Daphnia magna BPTI/Kunitz inhibitor domain-containing protein (APZ42_014427)

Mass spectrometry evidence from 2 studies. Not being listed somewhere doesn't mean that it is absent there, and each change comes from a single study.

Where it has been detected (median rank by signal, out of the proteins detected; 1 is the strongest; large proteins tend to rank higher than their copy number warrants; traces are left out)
whole organism; #77 of 2300 (1 study)
whole body; #260 of 4400 (1 study)
gut; #1400 of 5000 (1 study)